Title: Human plasma proteins during two days of severe caloric restriction compared with a normal diet

Healthy, normal-weight young men in a clinical research facility had their intake cut to about 10% of their energy requirement (roughly 226 kcal a day, same macronutrient balance) for two days. Fasting morning plasma taken on both restriction days is compared with fasting plasma from the same men on their usual balanced diet. Proteins were measured in undepleted plasma by data-independent mass spectrometry, which captures mainly the abundant circulating proteins.

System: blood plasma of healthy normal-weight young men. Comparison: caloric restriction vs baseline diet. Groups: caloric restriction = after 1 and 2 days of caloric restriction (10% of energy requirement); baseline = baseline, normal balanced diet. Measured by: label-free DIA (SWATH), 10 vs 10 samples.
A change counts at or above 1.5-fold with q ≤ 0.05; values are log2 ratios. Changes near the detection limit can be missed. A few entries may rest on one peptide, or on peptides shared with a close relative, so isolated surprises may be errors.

Of 271 proteins compared, none was higher and 3 lower in “caloric restriction” than in “baseline”.

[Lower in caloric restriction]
gene	protein_id	name	log2_ratio	consistent_replicates
APOC1	P02654	Apolipoprotein C-I	-1.4	10/10
APOA4	P06727	Apolipoprotein A-IV	-1.0	10/10
TTR	P02766	Transthyretin	-0.6	10/10

Proteins that fall include apolipoprotein C-I, apolipoprotein A-IV and transthyretin. Apolipoprotein A-IV is secreted by the intestine on chylomicrons during fat absorption, and transthyretin (prealbumin) has a short half-life and is a classic marker of nutritional status, so both are expected to track food intake. Apolipoprotein C-I shows the largest drop, at about 2.7-fold.